# Msl2 – E3 ubiquitin-protein ligase MSL2, Mus musculus

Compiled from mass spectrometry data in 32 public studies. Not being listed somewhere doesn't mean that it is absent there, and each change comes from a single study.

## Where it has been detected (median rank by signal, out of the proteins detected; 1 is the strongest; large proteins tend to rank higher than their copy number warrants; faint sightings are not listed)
- Th17 cells: no. 2600 of 6000 (1 study)
- astrocytes: no. 2800 of 6200 (1 study)
- CD4+ T cells: no. 3700 of 7400 (3 studies, 3600 to 5300)
- naive CD4+ T cells: no. 3000 of 4500 (1 study)
- thymus: no. 4300 of 7900 (2 studies, 4000 to 4500)
- retina: no. 4000 of 6100 (2 studies, 2700 to 5300)
- microglia: no. 4400 of 7000 (3 studies, 4300 to 6600)
- IMG microglial cells: no. 4800 of 8300 (1 study)
- CD8+ T cells: no. 4400 of 6600 (2 studies, 4300 to 4500)
- glomeruli: no. 5400 of 9700 (1 study)
- neural progenitor cells: no. 4400 of 6300 (1 study)
- Th2 cells: no. 5000 of 7200 (1 study)
- blood progenitor cells: no. 5400 of 8300 (1 study)
- kidney glomerulus: no. 5900 of 8800 (1 study)

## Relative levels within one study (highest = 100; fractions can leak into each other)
- fractions of neural stem cells: nucleus 100, whole 33, cytosol 15

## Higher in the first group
- cultured primary mouse mast cells | IgE and IL-33 vs untreated | 1.6-fold (n=4)
- cultured primary mouse mast cells | IL-4 and IL-33 vs untreated | 1.8-fold (n=4)

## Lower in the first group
- splenic follicular B cells from mice, sorted and activated in culture with anti-IgM and IL-4 for 24 h | Myc knockout vs control | 2.4-fold (n=3)
- membrane fraction of bone marrow cells from INR leukemic mice co-cultured with bone marrow endothelial cells | Compound 27 Elovl1 inhibitor (7 days) vs vehicle | 2.2-fold (n=3)

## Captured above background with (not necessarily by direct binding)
- DNA pull-downs from nuclear extracts of mouse 38B9 pre-B lymphoma cells | wild-type Emu enhancer bait vs Emu enhancer with reversed CORE sequence bait | 2.4-fold (n=6)
- anti-HA pull-downs from mouse B3 pre-B cells | HA-IKZF1 wild-type pull-down vs control cells pull-down | quantified only in IKZF1 wild type (n=3)
- anti-PROX1 and control IgG chromatin pull-downs from crosslinked nuclear extracts of liver of adult C57BL/6N mice | PROX1 pull-down vs control IgG | quantified only in PROX1 (n=4)

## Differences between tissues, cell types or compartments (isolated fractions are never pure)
- mouse neural stem cells | nucleus vs whole cell input | 3.1-fold higher (n=4)
- mouse neural stem cells | nucleus vs cytosol | 6.5-fold higher (n=4)

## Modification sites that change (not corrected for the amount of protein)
- S345 phosphorylation (Q69ZF8): cultured hippocampal neurons from mouse embryos (DIV21) | high KCl (56 mM, 5 min) vs low KCl (5.6 mM, 5 min) | 1.4-fold lower (n=4)
- S447 phosphorylation (Q69ZF8): mouse Ba/F3 pro-B cells expressing JAK2 | EPO vs untreated, wild-type JAK2 | 8.5-fold lower (n=4)
- S447 phosphorylation (Q69ZF8): ULK1/ULK2 double knockout mouse embryonic fibroblasts | HBSS starvation (1 h) vs fed DMEM, in ULK1-re-expressing cells | 1.5-fold lower (n=5)
- S447 and/or T449 and/or Y453 phosphorylation (Q69ZF8): 3T3-L1 adipocytes differentiated in culture from fibroblasts | insulin stimulation vs no insulin, both untreated | 23-fold lower (n=4)
- S566 phosphorylation (Q69ZF8): ULK1/ULK2 double knockout mouse embryonic fibroblasts | HBSS starvation (1 h) vs fed DMEM, in ULK1-re-expressing cells | 1.7-fold higher (n=5)
- T449 and/or T451 phosphorylation (Q69ZF8): liver of adult male fasted mice with inducible hepatocyte-specific Lkb1 deletion or Cre-negative Lkb1 flox littermate controls | hepatocyte Lkb1 knockout vs wild type, fasted | 12-fold lower (n=4)